Title: PC O-16:1_22:4

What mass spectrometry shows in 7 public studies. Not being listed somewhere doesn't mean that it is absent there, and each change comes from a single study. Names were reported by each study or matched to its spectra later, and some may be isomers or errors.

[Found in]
right ventricle (Ovis aries) — 2 studies
tongue (Homo sapiens) — 1 study
PANC-1 cells (Homo sapiens) — 1 study
blood (Homo sapiens) — 1 study
bone marrow-derived macrophages (Mus musculus) — 1 study

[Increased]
adipose tissue of wild-caught male Mozambique tilapia from Loskop Dam | pansteatitis vs healthy, in males | 4.6× (n=9)

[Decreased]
bone marrow-derived macrophages from mice | LPS plus IFNγ vs untreated | 3.2× (n=4)
human Panc1 pancreatic ductal adenocarcinoma cells | gemcitabine-resistant vs control | 1.7× (n=3)